Caenorhabditis elegans cept-2 (Choline/EthanolaminePhosphoTransferase) [G5EC25]

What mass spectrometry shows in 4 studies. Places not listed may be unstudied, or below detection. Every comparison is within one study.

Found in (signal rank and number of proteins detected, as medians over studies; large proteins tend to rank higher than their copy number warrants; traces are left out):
  whole organism: no. 3400 of 5200 (2 studies, 3400 to 3500)
  whole animal: no. 4000 of 6000 (1 study)

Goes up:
  insoluble protein aggregates from Caenorhabditis elegans | day 6 vs day 0, wild type | quantified only in wt D6 (n=3)